== TG 22:6_34:0 ==

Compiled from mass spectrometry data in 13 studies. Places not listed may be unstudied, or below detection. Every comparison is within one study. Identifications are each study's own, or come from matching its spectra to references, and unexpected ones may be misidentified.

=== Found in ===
- blood plasma (Homo sapiens)	3 studies
- blood serum (Homo sapiens)	1 study
- adipose stem cells (Homo sapiens)	1 study
- umbilical cord blood plasma (Homo sapiens)	1 study
- MCF-7 cells (Homo sapiens)	1 study
- T-47D cells (Homo sapiens)	1 study
- A549 cells (Homo sapiens)	1 study
- bone marrow-derived macrophages (Mus musculus)	1 study
- liver tumor (Mus musculus)	1 study
- liver (Mus musculus)	1 study
- white adipose tissue (Myotis lucifugus)	1 study

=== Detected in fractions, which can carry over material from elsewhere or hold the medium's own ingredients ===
- SH-SY5Y cells, endolysosomes (Homo sapiens)	1 study

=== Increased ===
- bone marrow-derived macrophages from male C57BL/6J mice | acetylated LDL preload vs untreated | 17× (n=4)
- bone marrow-derived macrophages from male C57BL/6J mice | TLR3 ligand (48 h) vs untreated | 33× (n=4)
- bone marrow-derived macrophages from male C57BL/6J mice | TLR4 ligand (48 h) vs untreated | 55× (n=4)
- bone marrow-derived macrophages from male C57BL/6J mice | TLR3 ligand (48 h) vs no ligand, both preloaded with acetylated LDL | 3.8× (n=4); this study has 2 more such comparisons
- bone marrow-derived macrophages differentiated in culture from C57BL/6J mice | TLR3 ligand (24 h) vs untreated | 9.1× (n=4)
- bone marrow-derived macrophages differentiated in culture from C57BL/6J mice | TLR4 ligand (24 h) vs untreated | 7.1× (n=4)
- bone marrow-derived macrophages differentiated in culture from C57BL/6J mice | TLR3 ligand (48 h) vs untreated | 30× (n=4)
- bone marrow-derived macrophages differentiated in culture from C57BL/6J mice | TLR4 ligand (48 h) vs untreated | 17× (n=4)
- bone marrow-derived macrophages differentiated in culture from C57BL/6J mice | TLR7 ligand (48 h) vs untreated | 2.2× (n=4)
- bone marrow-derived macrophages from C57BL/6J mice | TLR3 ligand (48 h) vs untreated, wild type | 24× (n=3)
- bone marrow-derived macrophages from C57BL/6J mice | TLR4 ligand (48 h) vs untreated, wild type | 24× (n=4)
- bone marrow-derived macrophages from C57BL/6J mice | TLR3 ligand (48 h) vs untreated, TRIF knockout | 1.6× (n=4)
- bone marrow-derived macrophages from C57BL/6J mice | TLR4 ligand (48 h) vs untreated, TRIF knockout | 2.9× (n=3)
- bone marrow-derived macrophages from C57BL/6J mice | TLR3 ligand (48 h) vs untreated | 60× (n=4)
- bone marrow-derived macrophages from C57BL/6J mice | TLR4 ligand (48 h) vs untreated | 23× (n=4)
- bone marrow-derived macrophages from C57BL/6J mice | TLR7 ligand (48 h) vs untreated | 9.1× (n=4)
- bone marrow-derived macrophages from C57BL/6J mice | TLR9 ligand (48 h) vs untreated | 2.7× (n=4)
- bone marrow-derived macrophages from C57BL/6J mice | TLR4 ligand (48 h) vs untreated, in MyD88 knockout | 4.3× (n=4)
- bone marrow-derived macrophages from C57BL/6J mice, wild-type | interferon-beta vs untreated | 1.8× (n=4)
- bone marrow-derived macrophages from C57BL/6J mice, wild-type | interferon-gamma vs untreated | 2.1× (n=4)
- bone marrow-derived macrophages from C57BL/6J mice, wild-type | TLR3 ligand vs untreated | 24× (n=4)
- bone marrow-derived macrophages from C57BL/6J mice, wild-type | TLR4 ligand vs untreated | 8.3× (n=4); this study has 2 more such comparisons
- liver of adult male C57BL/6N mice | high fat diet vs control diet, both PBS injected | 13× (n=4)
- hepatocellular carcinoma tumor tissue of adult male C57BL/6N mice vs liver of adult male C57BL/6N mice | tumor vs adjacent liver, high fat diet with diethylnitrosamine | 4.6× (n=4)
- human MCF-7 breast cancer cells | giredestrant (7 days) vs DMSO | 2.3× (n=4)
- human MCF-7 breast cancer cells | giredestrant (14 days) vs DMSO | 1.9× (n=4)
- human MCF-7 breast cancer cells | giredestrant (1 nM, 7 days) vs DMSO | 3.1× (n=4)
- human MCF-7 breast cancer cells | giredestrant plus palbociclib (7 days) vs DMSO | 6× (n=4)
- human T-47D breast cancer cells | giredestrant (1 nM, 7 days) vs DMSO | 1.7× (n=4)
- human T-47D breast cancer cells | giredestrant plus palbociclib (7 days) vs DMSO | 2.3× (n=4)

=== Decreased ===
- bone marrow-derived macrophages from male C57BL/6J mice | TLR2 ligand (48 h) vs untreated | 1.7× (n=4)
- bone marrow-derived macrophages from male C57BL/6J mice | TLR9 ligand (48 h) vs untreated | quantified only in untreated (n=4)